Proteins co-purifying with FLAG-tagged full-length Eif4a2 in mouse embryonic stem cells

eIF4A2 is a DEAD-box RNA helicase that works within the cap-binding eIF4F complex to unwind mRNA during translation initiation. FLAG-tagged full-length eIF4A2 was re-expressed in Eif4a2-knockout mouse embryonic stem cells and pulled down with anti-FLAG beads, and its partners were compared with a pull-down from knockout cells carrying an empty FLAG vector. All cells were treated for 3 h with the proteasome inhibitor epoxomicin before lysis.

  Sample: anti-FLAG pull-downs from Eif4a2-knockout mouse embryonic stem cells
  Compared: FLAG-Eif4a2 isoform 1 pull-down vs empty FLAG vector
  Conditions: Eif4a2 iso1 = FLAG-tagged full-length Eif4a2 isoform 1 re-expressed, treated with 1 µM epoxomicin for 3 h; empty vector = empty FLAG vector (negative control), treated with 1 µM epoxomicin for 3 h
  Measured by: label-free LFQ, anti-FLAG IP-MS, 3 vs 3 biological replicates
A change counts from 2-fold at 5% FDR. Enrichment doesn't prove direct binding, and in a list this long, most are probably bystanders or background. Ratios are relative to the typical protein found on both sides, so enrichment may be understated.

Of 946 proteins compared, 314 were enriched.

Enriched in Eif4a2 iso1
Protein LSM12 (Lsm12): 340-fold, 3/3 agree; Insulin-like growth factor 2 mRNA-binding protein 2 (Igf2bp2): 220-fold, 3/3 agree; UDP-N-acetylglucosamine transferase subunit ALG13 (Alg13): 190-fold, 3/3 agree; Eukaryotic translation initiation factor 4E (Eif4e): 190-fold, 3/3 agree; Ataxin-2 (Atxn2): 170-fold, 3/3 agree; Eukaryotic translation initiation factor 4 gamma 1 (Eif4g1): 160-fold, 3/3 agree; Fragile X messenger ribonucleoprotein 1 (Fmr1): 140-fold, 3/3 agree; Putative helicase MOV-10 (Mov10): 130-fold, 3/3 agree; Ubiquitin carboxyl-terminal hydrolase 10 (Usp10): 110-fold, 3/3 agree; FMR1-interacting protein NUFIP2 (Nufip2): 92-fold, 3/3 agree; Ras GTPase-activating protein-binding protein 2 (G3bp2): 91-fold, 3/3 agree; Polyadenylate-binding protein (Pabpc4): 90-fold, 3/3 agree; Ras GTPase-activating protein-binding protein 1 (G3bp1): 90-fold, 3/3 agree; Eukaryotic initiation factor 4A-III (Eif4a3): 83-fold, 3/3 agree; Protein PRRC2A (Prrc2a): 82-fold, 3/3 agree; CUGBP Elav-like family member 1 (Celf1): 77-fold, 3/3 agree; Regulator of nonsense transcripts 1 (Upf1): 68-fold, 3/3 agree; E3 ubiquitin-protein ligase TRIM71 (Trim71): 66-fold, 3/3 agree; Polyadenylate-binding protein 1 (Pabpc1): 65-fold, 3/3 agree; ATP-dependent DNA/RNA helicase DHX36 (Dhx36): 65-fold, 3/3 agree; Insulin-like growth factor 2 mRNA-binding protein 3 (Igf2bp3): 64-fold, 3/3 agree; Pericentrin (Pcnt): 63-fold, 3/3 agree; Ataxin-2-like protein (Atxn2l): 61-fold, 3/3 agree; LINE-1 retrotransposable element ORF1 protein (Lire1): 59-fold, 3/3 agree; RNA-binding protein FXR2 (Fxr2): 55-fold, 3/3 agree; Trinucleotide repeat-containing gene 6B protein (Tnrc6b): 51-fold, 3/3 agree.
Eukaryotic translation initiation factor 3 subunit I (Eif3i): 50-fold, 3/3 agree; Probable ATP-dependent RNA helicase DDX6 (Ddx6): 50-fold, 3/3 agree; A kinase anchor protein 9 (Akap9): 48-fold, 3/3 agree; H/ACA ribonucleoprotein complex subunit DKC1 (Dkc1): 48-fold, 3/3 agree; Proline-rich coiled-coil 2B (Prrc2b): 45-fold, 3/3 agree; Protein regulator of cytokinesis 1 (Prc1): 44-fold, 3/3 agree; RNA-binding protein FXR1 (Fxr1): 42-fold, 3/3 agree; OTU domain-containing protein 4 (Otud4): 41-fold, 3/3 agree; Pumilio homolog 1 (Pum1): 41-fold, 3/3 agree; Protein PRRC2C (Prrc2c): 38-fold, 3/3 agree; Insulin-like growth factor 2 mRNA-binding protein 1 (Igf2bp1): 37-fold, 3/3 agree; Far upstream element (FUSE) binding protein 3 (Fubp3): 36-fold, 3/3 agree; ATP-dependent RNA helicase DHX30 (Dhx30): 36-fold, 3/3 agree; Heterogeneous nuclear ribonucleoprotein Q (Syncrip): 34-fold, 3/3 agree; CCR4-NOT transcription complex subunit 3 (Cnot3): 34-fold, 3/3 agree; Caprin-1 (Caprin1): 34-fold, 3/3 agree; La-related protein 1 (Larp1): 33-fold, 3/3 agree; Vigilin (Hdlbp): 33-fold, 3/3 agree; Y-box-binding protein 1 (Ybx1): 33-fold, 3/3 agree; LINE-1 type transposase domain-containing protein 1 (L1td1): 32-fold, 3/3 agree; RNA-splicing ligase RtcB homolog (Rtcb): 30-fold, 3/3 agree; Y-box-binding protein 3 (Ybx3): 29-fold, 3/3 agree; AP-2 complex subunit mu (Ap2m1): 28-fold, 3/3 agree; CCR4-NOT transcription complex subunit 1 (Cnot1): 27-fold, 3/3 agree; ELAV-like protein 1 (Elavl1): 24-fold, 3/3 agree; Protein lin-28 homolog A (Lin28a): 23-fold, 3/3 agree.
Eukaryotic translation initiation factor 4 gamma 2 (Eif4g2): 23-fold, 3/3 agree; U3 small nucleolar RNA-interacting protein 2 (Rrp9): 22-fold, 3/3 agree; Melanoma-associated antigen D1 (Maged1): 21-fold, 3/3 agree; Eukaryotic translation initiation factor 5 (Eif5): 21-fold, 2/2 agree; Eukaryotic initiation factor 4A-II (Eif4a2): 21-fold, 3/3 agree; ATP-dependent RNA helicase DDX1 (Ddx1): 21-fold, 3/3 agree; AP-2 complex subunit alpha-2 (Ap2a2): 20-fold, 3/3 agree; Transcription elongation factor A protein 1 (Tcea1): 20-fold, 2/2 agree; La-related protein 4 (Larp4): 20-fold, 3/3 agree; Eukaryotic translation initiation factor 3 subunit A (Eif3a): 20-fold, 3/3 agree; Eukaryotic translation initiation factor 3 subunit G (Eif3g): 20-fold, 3/3 agree; A-kinase anchor protein 1, mitochondrial (Akap1): 19-fold, 3/3 agree; Eukaryotic translation initiation factor 3 subunit E (Eif3e): 19-fold, 3/3 agree; RNA-binding protein 8A (Rbm8a): 17-fold, 3/3 agree; KH domain-containing, RNA-binding, signal transduction-associated protein 1 (Khdrbs1): 17-fold, 3/3 agree; Eukaryotic translation initiation factor 3 subunit L (Eif3l): 17-fold, 3/3 agree; Pericentriolar material 1 protein (Pcm1): 16-fold, 3/3 agree; Eukaryotic translation initiation factor 3 subunit B (Eif3b): 16-fold, 3/3 agree; YTH domain-containing family protein 2 (Ythdf2): 16-fold, 3/3 agree; Rbmxl2: 15-fold, 3/3 agree; Ubiquitin-associated protein 2 (Ubap2): 15-fold, 3/3 agree; Eukaryotic translation initiation factor 3 subunit M (Eif3m): 14-fold, 3/3 agree; Eukaryotic translation initiation factor 3 subunit C (Eif3c): 13-fold, 3/3 agree; YTH domain-containing family protein 3 (Ythdf3): 12-fold, 3/3 agree; Eukaryotic translation initiation factor 3 subunit H (Eif3h): 12-fold, 3/3 agree; Eukaryotic translation initiation factor 3 subunit D (Eif3d): 12-fold, 3/3 agree.
Cold shock domain-containing protein E1 (Csde1): 12-fold, 3/3 agree; Translation machinery-associated protein 7 (Tma7): 12-fold, 2/2 agree; UPF3 regulator of nonsense transcripts homolog B (yeast) (Upf3b): 12-fold, 3/3 agree; Double-stranded RNA-binding protein Staufen homolog 1 (Stau1): 11-fold, 3/3 agree; Enhancer of mRNA-decapping protein 4 (Edc4): 11-fold, 3/3 agree; Transcription factor BTF3 (Btf3): 10-fold, 2/2 agree; Vesicle-associated membrane protein-associated protein A (Vapa): 10-fold, 3/3 agree; Eukaryotic translation initiation factor 3 subunit K (Eif3k): 9.7-fold, 3/3 agree; RNA binding motif protein, X-linked-like-1 (Rbmxl1): 9.6-fold, 3/3 agree; Ubiquitin-associated protein 2-like (Ubap2l): 9.4-fold, 3/3 agree; Matrin-3 (Matr3): 8.6-fold, 3/3 agree; Eukaryotic translation initiation factor 4E transporter (Eif4enif1): 8.5-fold, 3/3 agree; Vesicle-associated membrane protein-associated protein B (Vapb): 8.4-fold, 3/3 agree; Heterogeneous nuclear ribonucleoprotein H (Hnrnph1): 7.9-fold, 3/3 agree; RNA-binding protein with multiple splicing (Rbpms): 7.8-fold, 3/3 agree; Nucleolar protein 56 (Nop56): 7.7-fold, 3/3 agree; Heterogeneous nuclear ribonucleoprotein L (Hnrnpl): 7.6-fold, 3/3 agree; Heterogeneous nuclear ribonucleoprotein A/B (Hnrnpab): 7.5-fold, 3/3 agree; Radixin (Rdx): 7.4-fold, 3/3 agree; Polypyrimidine tract-binding protein 1 (Ptbp1): 7.4-fold, 3/3 agree; DnaJ homolog subfamily C member 11 (Dnajc11): 7.2-fold, 3/3 agree; Far upstream element-binding protein 2 (Khsrp): 6.9-fold, 3/3 agree; Heterogeneous nuclear ribonucleoprotein D0 (Hnrnpd): 6.5-fold, 3/3 agree; rRNA 2'-O-methyltransferase fibrillarin (Fbl): 6.5-fold, 3/3 agree; Non-selective voltage-gated ion channel VDAC3 (Vdac3): 6.5-fold, 3/3 agree; NHP2-like protein 1 (Snu13): 6-fold, 3/3 agree.
Transcription factor SOX-2 (Sox2): 5.9-fold, 3/3 agree; Pre-mRNA 3'-end-processing factor FIP1 (Fip1l1): 5.9-fold, 3/3 agree; Serine/threonine-protein phosphatase PGAM5, mitochondrial (Pgam5): 5.7-fold, 3/3 agree; A-kinase anchor protein 8 (Akap8): 5.7-fold, 3/3 agree; Nuclear RNA export factor 1 (Nxf1): 5.5-fold, 3/3 agree; Alpha-taxilin (Txlna): 5.2-fold, 3/3 agree; Septin-7 (Septin7): 5.1-fold, 2/2 agree; Heterogeneous nuclear ribonucleoprotein A0 (Hnrnpa0): 5.1-fold, 3/3 agree; DNA topoisomerase 1 (Top1): 5-fold, 3/3 agree; Translocation protein SEC62 (Sec62): 5-fold, 3/3 agree; TAR DNA-binding protein 43 (Tardbp): 5-fold, 3/3 agree; ATP-dependent RNA helicase A (Dhx9): 4.9-fold, 3/3 agree; E3 ubiquitin/ISG15 ligase TRIM25 (Trim25): 4.8-fold, 3/3 agree; Dual E2 ubiquitin-conjugating enzyme/E3 ubiquitin-protein ligase BIRC6 (Birc6): 4.8-fold, 2/2 agree; Non-POU domain-containing octamer-binding protein (Nono): 4.8-fold, 3/3 agree; Hyaluronan mediated motility receptor (Hmmr): 4.6-fold, 3/3 agree; MICOS complex subunit Mic25 (Chchd6): 4.6-fold, 3/3 agree; Splicing factor, proline- and glutamine-rich (Sfpq): 4.6-fold, 3/3 agree; THO complex subunit 4 (Alyref/Alyref2): 4.6-fold, 3/3 agree; Heterogeneous nuclear ribonucleoprotein A3 (Hnrnpa3): 4.5-fold, 3/3 agree; Cell growth-regulating nucleolar protein (Lyar): 4.5-fold, 3/3 agree; MICOS complex subunit Mic60 (Immt): 4.5-fold, 3/3 agree; Nuclear cap-binding protein subunit 2 (Ncbp2): 4.4-fold, 3/3 agree; Heterogeneous nuclear ribonucleoprotein F (Hnrnpf): 4.4-fold, 3/3 agree; Tricarboxylate transport protein, mitochondrial (Slc25a1): 4.4-fold, 3/3 agree; WW domain-binding protein 11 (Wbp11): 4.2-fold, 2/2 agree.
Sorting and assembly machinery component 50 homolog (Samm50): 4.1-fold, 3/3 agree; Serine/arginine-rich splicing factor 3 (Srsf3): 4.1-fold, 3/3 agree; Centrosomal protein of 55 kDa (Cep55): 4.1-fold, 3/3 agree; Heterogeneous nuclear ribonucleoprotein A1 (Hnrnpa1): 4.1-fold, 3/3 agree; MICOS complex subunit Mic19 (Chchd3): 4-fold, 3/3 agree; Small ribosomal subunit protein uS19 (Rps15): 4-fold, 3/3 agree; Signal recognition particle subunit SRP72 (Srp72): 4-fold, 3/3 agree; Rac GTPase-activating protein 1 (Racgap1): 3.9-fold, 3/3 agree; RNA-binding protein Raly (Raly): 3.9-fold, 3/3 agree; Protein LSM14 homolog A (Lsm14a): 3.8-fold, 3/3 agree; Gem-associated protein 5 (Gemin5): 3.5-fold, 3/3 agree; Aspartyl/asparaginyl beta-hydroxylase (Asph): 3.5-fold, 3/3 agree; SAP domain-containing ribonucleoprotein (Sarnp): 3.5-fold, 2/2 agree; Zinc finger CCCH-type antiviral protein 1 (Zc3hav1): 3.5-fold, 3/3 agree; GRB10-interacting GYF protein 2 (Gigyf2): 3.4-fold, 3/3 agree; Proliferation marker protein Ki-67 (Mki67): 3.4-fold, 3/3 agree; Structural maintenance of chromosomes protein 3 (Smc3): 3.4-fold, 3/3 agree; Exocyst complex component 4 (Exoc4): 3.4-fold, 3/3 agree; Centromere protein V (Cenpv): 3.4-fold, 3/3 agree; U1 small nuclear ribonucleoprotein 70 kDa (Snrnp70): 3.4-fold, 3/3 agree; Small ribosomal subunit protein eS17 (Rps17): 3.3-fold, 3/3 agree; Proliferation-associated protein 2G4 (Pa2g4): 3.3-fold, 3/3 agree; Heterogeneous nuclear ribonucleoproteins C1/C2 (Hnrnpc): 3.2-fold, 3/3 agree; Calcium load-activated calcium channel (Tmco1): 3.2-fold, 3/3 agree; Zinc finger protein 2 (Gm14393): 3.1-fold, 3/3 agree; Mortality factor 4-like protein 2 (Morf4l2): 3.1-fold, 3/3 agree.
ATP-binding cassette sub-family F member 1 (Abcf1): 3.1-fold, 3/3 agree; Eukaryotic translation initiation factor 2A (Eif2a): 3.1-fold, 3/3 agree; Small ribosomal subunit protein uS5 (Rps2): 3.1-fold, 3/3 agree; Eukaryotic translation initiation factor 2 subunit 2 (Eif2s2): 3-fold, 3/3 agree; Dynein light chain 1, cytoplasmic (Dynll1): 3-fold, 3/3 agree; ATPase family AAA domain-containing protein 3A (Atad3a): 3-fold, 3/3 agree; Probable ATP-dependent RNA helicase DDX20 (Ddx20): 3-fold, 3/3 agree; Protein LYRIC (Mtdh): 3-fold, 3/3 agree; CCHC-type zinc finger nucleic acid binding protein (Cnbp): 2.9-fold, 3/3 agree; Small ribosomal subunit protein eS7 (Rps7): 2.9-fold, 3/3 agree; Large ribosomal subunit protein eL22 (Rpl22): 2.9-fold, 3/3 agree; Heterogeneous nuclear ribonucleoprotein M (Hnrnpm): 2.8-fold, 3/3 agree; Small ribosomal subunit protein eS1 (Rps3a): 2.7-fold, 3/3 agree; DnaJ homolog subfamily A member 3, mitochondrial (Dnaja3): 2.7-fold, 3/3 agree; Small ribosomal subunit protein eS19 (Rps19): 2.7-fold, 3/3 agree; ATP-dependent RNA helicase DDX3Y (Ddx3y): 2.6-fold, 3/3 agree; Leucine zipper protein 1 (Luzp1): 2.6-fold, 3/3 agree; Maternal embryonic leucine zipper kinase (Melk): 2.6-fold, 3/3 agree; ATP-dependent RNA helicase DHX15 (Dhx15): 2.6-fold, 3/3 agree; Protein FRG1 (Frg1): 2.6-fold, 3/3 agree; Non-selective voltage-gated ion channel VDAC2 (Vdac2): 2.6-fold, 3/3 agree; Small ribosomal subunit protein uS4 (Rps9): 2.5-fold, 3/3 agree; Transcription elongation factor A protein 3 (Tcea3): 2.5-fold, 3/3 agree; Probable ATP-dependent RNA helicase DDX17 (Ddx17): 2.5-fold, 3/3 agree; Poly(rC)-binding protein 2 (Pcbp2): 2.5-fold, 3/3 agree; Ankyrin repeat domain-containing protein 17 (Ankrd17): 2.4-fold, 3/3 agree.
Leucine-rich repeat-containing protein 59 (Lrrc59): 2.4-fold, 3/3 agree; SERPINE1 mRNA-binding protein 1 (Serbp1): 2.4-fold, 3/3 agree; Small ribosomal subunit protein eS25 (Rps25): 2.4-fold, 3/3 agree; DNA-directed RNA polymerase II subunit RPB1 (Polr2a): 2.4-fold, 3/3 agree; m7GpppN-mRNA hydrolase (Dcp2): 2.3-fold, 3/3 agree; Kinectin 1 (Ktn1): 2.3-fold, 3/3 agree; DnaJ homolog subfamily C member 8 (Dnajc8): 2.3-fold, 2/2 agree; Survival of motor neuron-related-splicing factor 30 (Smndc1): 2.3-fold, 3/3 agree; DnaJ homolog subfamily B member 6 (Dnajb6): 2.3-fold, 3/3 agree; Eukaryotic translation initiation factor 2 subunit 3, X-linked (Eif2s3x): 2.3-fold, 3/3 agree; Pescadillo homolog (Pes1): 2.3-fold, 3/3 agree; Poly [ADP-ribose] polymerase 1 (Parp1): 2.3-fold, 3/3 agree; Trifunctional enzyme subunit alpha, mitochondrial (Hadha): 2.2-fold, 3/3 agree; Histone H4 (H4c1): 2.2-fold, 3/3 agree; Very-long-chain enoyl-CoA reductase (Tecr): 2.2-fold, 3/3 agree; Serine-threonine kinase receptor-associated protein (Strap): 2.2-fold, 3/3 agree; Heterogeneous nuclear ribonucleoprotein U (Hnrnpu): 2.2-fold, 3/3 agree; Large ribosomal subunit protein uL24 (Rpl26): 2.2-fold, 3/3 agree; ATP-dependent zinc metalloprotease YME1L1 (Yme1l1): 2.2-fold, 3/3 agree; Sphingosine-1-phosphate lyase 1 (Sgpl1): 2.1-fold, 3/3 agree; Protein Jade-1 (Jade1): 2.1-fold, 3/3 agree; Leydig cell tumor 10 kDa protein homolog (D8Ertd738e): 2.1-fold, 3/3 agree; DNA (cytosine-5)-methyltransferase 1 (Dnmt1): 2-fold, 3/3 agree; Kinesin-like protein KIFC1 (Kifc1): 2-fold, 3/3 agree; Non-selective voltage-gated ion channel VDAC1 (Vdac1): 2-fold, 3/3 agree.

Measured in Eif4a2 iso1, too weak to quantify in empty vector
Protein CASC3 (Casc3): 3/3 replicates; Constitutive coactivator of PPAR-gamma-like protein 1 (FAM120A): 3/3 replicates; Tudor domain-containing protein 3 (Tdrd3): 3/3 replicates; Eukaryotic translation initiation factor 4 gamma 3 (Eif4g3): 3/3 replicates; DNA dC->dU-editing enzyme APOBEC-3 (Apobec3): 3/3 replicates; DNA topoisomerase 3-beta-1 (Top3b): 3/3 replicates; Shugoshin 2A (Sgo2a): 3/3 replicates; Transcriptional activator protein Pur-alpha (Pura): 3/3 replicates; Telomerase-binding protein EST1A (Smg6): 3/3 replicates; Transcriptional repressor NF-X1 (Nfx1): 3/3 replicates; Transcriptional regulator protein Pur-beta (Purb): 3/3 replicates; Transformer-2 protein homolog beta (Tra2b): 3/3 replicates; Melanoma-associated antigen D1 (Tro): 3/3 replicates; Probable helicase with zinc finger domain (Helz): 3/3 replicates; Trinucleotide repeat-containing gene 6A protein (Tnrc6a): 3/3 replicates; Golgi-associated plant pathogenesis-related protein 1 (Glipr2): 3/3 replicates; ELAV-like protein 2 (Elavl2/Elavl4): 3/3 replicates; Selenocysteine insertion sequence-binding protein 2 (Secisbp2): 3/3 replicates; Protein FAM98A (Fam98a): 3/3 replicates; Pumilio homolog 2 (Pum2): 3/3 replicates; Interleukin enhancer-binding factor 3 (Ilf3): 3/3 replicates; E3 ubiquitin-protein ligase makorin-1 (Mkrn1): 3/3 replicates; ATP-dependent RNA helicase DDX50 (Ddx50): 3/3 replicates; General transcription factor IIH subunit 2 (Gtf2h2): 3/3 replicates; La-related protein 4B (Larp4b): 3/3 replicates; CCR4-NOT transcription complex subunit 10 (Cnot10): 3/3 replicates; Trinucleotide repeat-containing gene 6C protein (Tnrc6c): 3/3 replicates.
c-Myc-binding protein (Mycbp): 3/3 replicates; CDK5 regulatory subunit-associated protein 2 (Cdk5rap2): 3/3 replicates; Caprin-2 (Caprin2): 3/3 replicates; Nonsense-mediated mRNA decay factor SMG7 (Smg7): 3/3 replicates; Coiled-coil domain-containing protein 9 (Ccdc9): 3/3 replicates; Mitochondrial import receptor subunit TOM22 homolog (Tomm22): 3/3 replicates; RNA-binding protein Musashi homolog 2 (Msi2): 3/3 replicates; Protein mago nashi homolog (Magoh/Magohb): 3/3 replicates; Spermatogenesis-associated serine-rich protein 2 (Spats2): 3/3 replicates; cAMP-dependent protein kinase type II-alpha regulatory subunit (Prkar2a): 3/3 replicates; CCR4-NOT transcription complex subunit 11 (Cnot11): 3/3 replicates; Zinc finger CCCH domain-containing protein 13 (Zc3h13): 3/3 replicates; Unconventional myosin-X (Myo10): 3/3 replicates; Mapk-regulated corepressor-interacting protein 1 (Mcrip1): 3/3 replicates; Heterogeneous nuclear ribonucleoprotein U-like protein 2 (Hnrnpul2): 3/3 replicates; Zinc finger CCCH domain-containing protein 11A (Zc3h11a): 3/3 replicates; Glycylpeptide N-tetradecanoyltransferase 1 (Nmt1): 3/3 replicates; RNA binding protein fox-1 homolog 2 (Rbfox2): 3/3 replicates; RNA-binding motif, single-stranded-interacting protein 2 (Rbms2): 3/3 replicates; mRNA decay activator protein ZFP36L1 (Zfp36l1): 3/3 replicates; MAPK regulated corepressor interacting protein 2 (Mcrip2): 3/3 replicates; Mex3 RNA binding family member A (Mex3a): 3/3 replicates; Retrotransposon-derived protein PEG10 (Peg10): 3/3 replicates; Pre-mRNA-splicing regulator WTAP (Wtap): 3/3 replicates; Centrosomal protein of 68 kDa (Cep68): 3/3 replicates; Deleted in azoospermia-like (Dazl): 3/3 replicates; H/ACA ribonucleoprotein complex subunit 3 (Nop10): 3/3 replicates.
Nuclear cap-binding protein subunit 1 (Ncbp1): 3/3 replicates; Polypyrimidine tract-binding protein 3 (Ptbp3): 3/3 replicates; Vasculin (Gpbp1): 3/3 replicates; TatD DNase domain containing 2 (Tatdn2): 3/3 replicates; RNA-binding protein 15 (Rbm15): 3/3 replicates; pre-mRNA 3' end processing protein WDR33 (Wdr33): 3/3 replicates; AP-2 complex subunit alpha-1 (Ap2a1): 3/3 replicates; Histone RNA hairpin-binding protein (Slbp): 3/3 replicates; Density-regulated protein (Denr): 3/3 replicates; PIN2/TERF1-interacting telomerase inhibitor 1 (Pinx1): 3/3 replicates; Serum response factor-binding protein 1 (Srfbp1): 3/3 replicates; CCR4-NOT transcription complex subunit 9 (Cnot9): 3/3 replicates; Programmed cell death protein 4 (Pdcd4): 3/3 replicates; Trifunctional enzyme subunit beta, mitochondrial (Hadhb): 3/3 replicates; Nuclear receptor subfamily 0 group B member 1 (Nr0b1): 3/3 replicates; Protein NYNRIN (Nynrin): 3/3 replicates; Pre-mRNA-splicing factor ATP-dependent RNA helicase DHX16 (Dhx16): 3/3 replicates; Aminoacyl tRNA synthase complex-interacting multifunctional protein 1 (Aimp1): 3/3 replicates; S phase cyclin A-associated protein in the ER (Scaper): 3/3 replicates; U3 small nucleolar RNA-associated protein 18 homolog (Utp18): 3/3 replicates; Erythroid differentiation-related factor 1 (Edrf1): 3/3 replicates; Gem-associated protein 2 (Gemin2): 3/3 replicates; AP-2 complex subunit sigma (Ap2s1): 3/3 replicates; G patch domain-containing protein 4 (Gpatch4): 3/3 replicates; Cleavage and polyadenylation specificity factor subunit 2 (Cpsf2): 3/3 replicates; Speckle-type POZ protein (Spop): 3/3 replicates; Histidine--tRNA ligase, cytoplasmic (Hars1): 3/3 replicates.
Centromere-associated protein E (Cenpe): 3/3 replicates; Transformer-2 protein homolog alpha (Tra2a): 3/3 replicates; UDP-N-acetylglucosamine--peptide N-acetylglucosaminyltransferase 110 kDa subunit (Ogt): 3/3 replicates; Serine/arginine-rich splicing factor 10 (Srsf10): 3/3 replicates; Dead end protein homolog 1 (Dnd1): 3/3 replicates; 28S rRNA (uridine-N(3))-methyltransferase (Spout1): 3/3 replicates; Kinesin-like protein KIF2A (Kif2a): 3/3 replicates; FACT complex subunit SSRP1 (Ssrp1): 3/3 replicates; Protein CMSS1 (Cmss1): 3/3 replicates; General transcription and DNA repair factor IIH helicase/translocase subunit XPB (Ercc3): 3/3 replicates; Separin (Espl1): 3/3 replicates; Centrosomal protein of 85 kDa (Cep85): 3/3 replicates; MKI67 FHA domain-interacting nucleolar phosphoprotein (Nifk): 3/3 replicates; Replication factor C subunit 1 (Rfc1): 3/3 replicates; DNA-directed RNA polymerases I, II, and III subunit RPABC4 (Polr2k): 3/3 replicates; Inhibitor of Bruton tyrosine kinase (Ibtk): 3/3 replicates; Selenocysteine insertion sequence-binding protein 2-like (Secisbp2l): 3/3 replicates; Zinc finger protein 638 (Znf638): 3/3 replicates; SRSF protein kinase 1 (Srpk1): 3/3 replicates; Far upstream element-binding protein 1 (Fubp1): 3/3 replicates; Heterogeneous nuclear ribonucleoprotein H2 (Hnrnph2): 3/3 replicates; UPF0561 protein C2orf68 homolog (Q149G0): 3/3 replicates; Serine/threonine-protein kinase MARK2 (Mark2): 3/3 replicates; Protein PAT1 homolog 1 (Patl1): 3/3 replicates; Translation initiation factor eIF2B subunit delta (Eif2b4): 3/3 replicates; Polyadenylate-binding protein-interacting protein 2 (Paip2/Paip2b): 3/3 replicates.

The most enriched partners include the cap-binding factors Eif4e, Eif4g1 and Eif4g3, poly(A)-binding proteins, eIF3 subunits and a cluster of stress-granule and RNA-granule proteins such as G3bp1, G3bp2, Atxn2, Usp10, Fmr1 and Fxr2. NMD factors (Upf1, Smg6, Casc3) and miRNA-silencing components (Tnrc6b, Ddx6) also co-purify. The lysate was not treated with nuclease, so some partners may be bridged by shared mRNA rather than bound directly.